## Protein content of CHO DP-12 cells on day 6 of a control fed-batch culture [1-200 of 1205]

Chinese hamster ovary DP-12 cells, an antibody-producing line, were grown in shaken suspension flasks. Between days 3 and 6 they received repeated additions of supplemented medium, which serves as the control for a concentrated glucose-rich feed. Cells taken on day 6, during exponential growth, were disrupted with glass beads in Tris buffer, and the soluble fraction was analysed.

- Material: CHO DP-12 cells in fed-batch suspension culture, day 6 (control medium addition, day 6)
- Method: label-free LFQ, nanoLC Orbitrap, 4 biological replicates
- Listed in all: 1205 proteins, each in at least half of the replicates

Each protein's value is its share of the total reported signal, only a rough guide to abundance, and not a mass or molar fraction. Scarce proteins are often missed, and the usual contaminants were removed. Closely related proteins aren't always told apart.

| rank | gene | protein | share (ppm) |
| --- | --- | --- | --- |
| 1 | CgPICR_009572 | GSTP1 | 98000 |
| 2 | I79_001469 | Transketolase | 36000 |
| 3 | Hsp90b1 | Endoplasmin | 20000 |
| 4 | I79_002954 | Peroxiredoxin | 20000 |
| 5 | I79_017480 | L-lactate dehydrogenase | 17000 |
| 6 | CgPICR_008004 | Peroxiredoxin | 16000 |
| 7 | Serpinh1 |  | 16000 |
| 8 | Pgd | 6-phosphogluconate dehydrogenase, decarboxylating | 13000 |
| 9 | H671_3g10393 | Annexin | 12000 |
| 10 | Cfl1 | Cofilin-1 | 9900 |
| 11 | CgPICR_013383 | Glutathione S-transferase | 9200 |
| 12 | H671_8g19557 | Protein disulfide-isomerase | 9000 |
| 13 | CgPICR_018568 | GAPDH | 8800 |
| 14 | Hmgcs1 | 3-hydroxy-3-methylglutaryl coenzyme A synthase | 8700 |
| 15 | I79_021963 | Aldose reductase-related protein 2 | 8400 |
| 16 | CgPICR_014506 | D-3-phosphoglycerate dehydrogenase | 7700 |
| 17 | CgPICR_002654 | TXNRD1 | 7700 |
| 18 | I79_002427 | Fatty acid synthase | 7600 |
| 19 | I79_018133 | S-formylglutathione hydrolase | 7300 |
| 20 | CgPICR_018409 | Triosephosphate isomerase | 7200 |
| 21 | I79_011374 | 14-3-3 protein zeta/delta | 7100 |
| 22 | H671_1g2859 | Glutathione S-transferase | 7100 |
| 23 | P4hb | Protein disulfide-isomerase | 6800 |
| 24 | Calm1 | Calmodulin | 6500 |
| 25 | I79_008638 | Malate dehydrogenase | 6300 |
| 26 | CgPICR_020604 | Calreticulin | 6100 |
| 27 | CgPICR_003027 | PTGR1 | 5700 |
| 28 | CgPICR_010203 | Transgelin | 5700 |
| 29 | H671_7g18194 | Nucleoside diphosphate kinase | 5600 |
| 30 | I79_022246 | Protein DJ-1 | 5500 |
| 31 | CgPICR_019487 | Tubulin beta chain | 5400 |
| 32 | I79_020107 | Hypoxia up-regulated protein 1 | 5400 |
| 33 | CgPICR_016243 |  | 5300 |
| 34 | CgPICR_009662 | Transaldolase | 5300 |
| 35 | Clic1 | Chloride intracellular channel protein | 5300 |
| 36 | I79_009786 | T-complex protein 1 subunit alpha | 5200 |
| 37 | I79_007989 | Farnesyl pyrophosphate synthase | 4900 |
| 38 | Arhgdia | Rho GDP-dissociation inhibitor 1 | 4900 |
| 39 | Cltc | Clathrin heavy chain 1-like protein | 4800 |
| 40 | Stip1 | Stress-induced-phosphoprotein 1 | 4800 |
| 41 | H671_5g14786 | C-1-tetrahydrofolate synthase, cytoplasmic | 4800 |
| 42 | Cct5 | T-complex protein 1 subunit epsilon | 4800 |
| 43 | I79_001211 | Phosphatidylethanolamine-binding protein 1 | 4600 |
| 44 | Cct3 | T-complex protein 1 subunit gamma | 4500 |
| 45 | S100a6 | EF-HAND 2 containing protein | 4400 |
| 46 | CgPICR_009657 | 60S acidic ribosomal protein P2 | 4400 |
| 47 | Rps3a1 | 40S ribosomal protein S3a | 4100 |
| 48 | Uba1 | Ubiquitin activating enzyme E1 | 4100 |
| 49 | Cat | Catalase | 4000 |
| 50 | I79_018648 | Annexin | 3900 |
| 51 | LOC100760000 | Acetyl-CoA acetyltransferase, cytosolic | 3900 |
| 52 | Cad | CAD protein | 3700 |
| 53 | H671_1g3381 | Protein S100 | 3700 |
| 54 | CgPICR_016315 | Superoxide dismutase | 3700 |
| 55 | I79_018158 | Glutathione S-transferase P 2 | 3600 |
| 56 | Rpl5 | Large ribosomal subunit protein uL18 | 3400 |
| 57 | CgPICR_015851 | 60S ribosomal protein L13 | 3400 |
| 58 | Gdi2 | Rab GDP dissociation inhibitor | 3300 |
| 59 | Akr1a1 | Aldo-keto reductase family 1 member A1 | 3300 |
| 60 | Ppib | Peptidyl-prolyl cis-trans isomerase | 3300 |
| 61 | Actn1 | Alpha-actinin-1 | 3200 |
| 62 | I79_009926 | Aldose reductase | 3200 |
| 63 | Nsfl1c | NSFL1 cofactor p47 | 3100 |
| 64 | Ywhah | 14-3-3 protein eta isoform X2 | 3100 |
| 65 | I79_007504 | Glutathione synthetase | 3100 |
| 66 | Rpl10a | Ribosomal protein | 3000 |
| 67 | I79_017373 | Bifunctional purine biosynthesis protein PURH | 3000 |
| 68 | I79_023509 | Aconitate hydratase, mitochondrial | 2900 |
| 69 | Pa2g4 | Proliferation-associated protein 2G4 | 2900 |
| 70 | CgPICR_006465 |  | 2900 |
| 71 | Cndp2 | Cytosolic non-specific dipeptidase | 2900 |
| 72 | Rpl8 | 60S ribosomal protein L8 | 2800 |
| 73 | Psma6 | Proteasome subunit alpha type | 2800 |
| 74 | I79_023037 | Protein CTLA-2-beta | 2800 |
| 75 | Cse1l | Exportin-2 | 2800 |
| 76 | Aars | Alanyl-tRNA synthetase, cytoplasmic | 2800 |
| 77 | Rpl3 | 60S ribosomal protein L3 | 2800 |
| 78 | Rpl22 | Large ribosomal subunit protein eL22 | 2700 |
| 79 | Rplp0 | 60S acidic ribosomal protein P0 | 2700 |
| 80 | CgPICR_000418 | ACADL | 2600 |
| 81 | Rpsa | Laminin receptor | 2600 |
| 82 | Psmd2 | 26S proteasome non-ATPase regulatory subunit 2 | 2600 |
| 83 | Rps19 | 40S ribosomal protein S19-like protein | 2600 |
| 84 | Psma1 | Proteasome subunit alpha type | 2600 |
| 85 | CgPICR_008109 | Phosphoglycerate kinase | 2600 |
| 86 | I79_014532 | Sushi, von Willebrand factor type A, EGF and pentraxin domain-containing protein 1 | 2500 |
| 87 | CgPICR_018598 |  | 2500 |
| 88 | Hdlbp | Vigilin | 2500 |
| 89 | Hsph1 | Heat shock protein 105 kDa | 2500 |
| 90 | Rpl6 | 60S ribosomal protein L6 | 2500 |
| 91 | Pcbp1 | Poly(rC)-binding protein 1 | 2400 |
| 92 | Cap1 | Adenylyl cyclase-associated protein | 2400 |
| 93 | Pcna | Proliferating cell nuclear antigen | 2400 |
| 94 | I79_016337 | T-complex protein 1 subunit beta | 2300 |
| 95 | Txndc5 | Thioredoxin domain-containing protein 5 | 2300 |
| 96 | Set | Protein SET | 2300 |
| 97 | Tyms | Thymidylate synthase | 2300 |
| 98 | Ahcy | Adenosylhomocysteinase | 2200 |
| 99 | I79_016741 | Neutral alpha-glucosidase AB | 2200 |
| 100 | I79_017410 | Prosaposin | 2200 |
| 101 | I79_007263 | Malate dehydrogenase | 2200 |
| 102 | I79_018538 | Galectin | 2200 |
| 103 | H671_1g3008 | S-(hydroxymethyl)glutathione dehydrogenase | 2100 |
| 104 | CgPICR_020079 | Dihydrolipoyl dehydrogenase | 2100 |
| 105 | CgPICR_005558 | Aspartate aminotransferase | 2100 |
| 106 | H671_4g12093 | Dual specificity protein phosphatase 7-like protein | 2100 |
| 107 | Nudc | Nuclear migration protein nudC | 2100 |
| 108 | Trap1 | Heat shock protein 75 kDa, mitochondrial | 2000 |
| 109 | Eif4g1 | Eukaryotic translation initiation factor 4 gamma 1 | 2000 |
| 110 | I79_016807 | Acetyl-CoA acetyltransferase, mitochondrial | 2000 |
| 111 | Rps9 | Small ribosomal subunit protein uS4 | 2000 |
| 112 | Usp5 | Ubiquitin carboxyl-terminal hydrolase | 2000 |
| 113 | I79_024805 | Reticulocalbin-3 | 2000 |
| 114 | I79_000830 | Trifunctional purine biosynthetic protein adenosine-3 | 1900 |
| 115 | CgPICR_001873 |  | 1900 |
| 116 | Hnrnpab |  | 1900 |
| 117 | Dbi | Acyl-CoA-binding protein | 1900 |
| 118 | I79_009858 | Laminin subunit alpha-5 | 1800 |
| 119 | I79_007616 | Protein disulfide-isomerase A6 | 1800 |
| 120 | I79_001578 | Leucine-rich PPR motif-containing protein, mitochondrial | 1800 |
| 121 | Nampt | Nicotinamide phosphoribosyltransferase | 1700 |
| 122 | Lasp1 | LIM and SH3 domain protein 1 | 1700 |
| 123 | Cct6a | T-complex protein 1 subunit zeta | 1700 |
| 124 | Rps20 | Small ribosomal subunit protein uS10 | 1700 |
| 125 | Snd1 | Staphylococcal nuclease domain-containing protein | 1600 |
| 126 | Fkbp1a | Peptidylprolyl isomerase | 1600 |
| 127 | H671_4g12124 | Glucosidase 2 subunit beta-like isoform 2 | 1600 |
| 128 | CgPICR_020613 | Peroxiredoxin | 1600 |
| 129 | CgPICR_002480 | Citrate synthase | 1600 |
| 130 | Eif4b | Eukaryotic translation initiation factor 4B | 1500 |
| 131 | Kif5b | Kinesin-like protein | 1500 |
| 132 | Pdcd6ip | Programmed cell death 6-interacting protein | 1500 |
| 133 | Nqo1 | NAD(P)H dehydrogenase [quinone] 1 | 1500 |
| 134 | Rpl11 | 60S ribosomal protein L11 | 1500 |
| 135 | Pdia3 | Protein disulfide-isomerase | 1500 |
| 136 | CgPICR_018727 | 60S ribosomal protein L23 | 1500 |
| 137 | Hnrnpc | Heterogeneous nuclear ribonucleoprotein C-like 1-like isoform 1 | 1500 |
| 138 | H671_1g2904 | Cytosol aminopeptidase-like protein | 1400 |
| 139 | I79_017958 | Ribonuclease inhibitor | 1400 |
| 140 | Dstn | Destrin | 1400 |
| 141 | Eif5a | Eukaryotic translation initiation factor 5A | 1400 |
| 142 | Rps7 | 40S ribosomal protein S7 | 1400 |
| 143 | Eef1b2 | Elongation factor 1-beta | 1400 |
| 144 | CgPICR_013028 | THOP1 | 1400 |
| 145 | Eif3b | Eukaryotic translation initiation factor 3 subunit B | 1400 |
| 146 | Plin4 | Perilipin-4 | 1300 |
| 147 | Anxa6 | Annexin | 1300 |
| 148 | Sh3bgrl | SH3 domain-binding glutamic acid-rich-like protein | 1300 |
| 149 | I79_009386 | Filamin-B | 1300 |
| 150 | I79_012022 | Peptidylprolyl isomerase | 1300 |
| 151 | Pafah1b3 | Platelet-activating factor acetylhydrolase IB subunit gamma-like protein | 1300 |
| 152 | H671_1g2886 | High mobility group protein B1 | 1300 |
| 153 | Vat1 |  | 1300 |
| 154 | I79_009544 | Laminin subunit gamma-1 | 1300 |
| 155 | Strap | Serine-threonine kinase receptor-associated protein | 1300 |
| 156 | CgPICR_006176 | 26S proteasome non-ATPase regulatory subunit 6 | 1300 |
| 157 | Rps2 | 40S ribosomal protein S2 | 1300 |
| 158 | H671_3g8924 | PDZ and LIM domain protein 1 | 1200 |
| 159 | Mvp |  | 1200 |
| 160 | Adsl | Adenylosuccinate lyase | 1200 |
| 161 | Rtcb | RNA-splicing ligase RtcB homolog | 1200 |
| 162 | CgPICR_015357 | 60S ribosomal protein L35 | 1200 |
| 163 | I79_018355 | Fructose-bisphosphate aldolase | 1200 |
| 164 | Prmt1 | type I protein arginine methyltransferase | 1200 |
| 165 | CgPICR_009798 | Leukocyte elastase inhibitor A | 1200 |
| 166 | CgPICR_009791 | SERPINB6 | 1200 |
| 167 | Cdc37 | Hsp90 co-chaperone Cdc37 | 1200 |
| 168 | CgPICR_007415 |  | 1200 |
| 169 | Tes | Testin | 1100 |
| 170 | Anp32e | Acidic leucine-rich nuclear phosphoprotein 32 family member E-like protein | 1100 |
| 171 | Rps17 | 40S ribosomal protein S17 | 1100 |
| 172 | I79_004608 | Proteasome subunit beta | 1100 |
| 173 | Fabp4 | Fatty acid-binding protein, adipocyte | 1100 |
| 174 | Eif3c | Eukaryotic translation initiation factor 3 subunit C | 1100 |
| 175 | Mettl3 | Sal-like protein 2 | 1100 |
| 176 | I79_002584 | Protein phosphatase 1G | 1100 |
| 177 | Ctsd | Cathepsin D | 1100 |
| 178 | I79_008246 | CTP synthase | 1100 |
| 179 | Abcf1 | ATP-binding cassette sub-family F member 1-like protein | 1100 |
| 180 | Psma4 | Proteasome subunit alpha type | 1100 |
| 181 | CgPICR_002699 | Leukotriene A(4) hydrolase | 1100 |
| 182 | I79_000224 | Adenine phosphoribosyltransferase | 1000 |
| 183 | I79_009139 | Stress-70 protein, mitochondrial | 1000 |
| 184 | Myh9 | Myosin-9 | 1000 |
| 185 | I79_017147 | Large ribosomal subunit protein eL14 | 1000 |
| 186 | Eif2s3x | Eukaryotic translation initiation factor 2 subunit 3 | 1000 |
| 187 | H671_3g10221 | Elongation factor Tu | 1000 |
| 188 | Pabpc1 | Polyadenylate-binding protein | 1000 |
| 189 | H671_1g2857 | Glutathione S-transferase Mu 1-like protein | 1000 |
| 190 | CgPICR_010641 | RARS | 990 |
| 191 | G6pdx | Glucose-6-phosphate 1-dehydrogenase | 990 |
| 192 | Ddx5 | Putative ATP-dependent RNA helicase DDX5 | 990 |
| 193 | I79_006852 | 6-phosphofructokinase | 980 |
| 194 | I79_002670 | Cullin-associated NEDD8-dissociated protein 1 | 970 |
| 195 | I79_001246 | Lupus La protein-like | 970 |
| 196 | CgPICR_009176 |  | 960 |
| 197 | I79_018719 | Glutathione S-transferase A4 | 960 |
| 198 | Psmb2 | Proteasome subunit beta | 960 |
| 199 | I79_003541 | V-type proton ATPase catalytic subunit A | 950 |
| 200 | Ilf3 | Interleukin enhancer-binding factor 3 | 940 |

GSTP1, transketolase, endoplasmin and peroxiredoxins rank highest. Glycolytic enzymes, glutathione S-transferases and the collagen chaperone HSP47 (Serpinh1) are also prominent. Only the soluble extract was measured and quantification relied on peptides unique to one protein group, so insoluble structures and families of near-identical proteins such as actins and histones are probably underrepresented.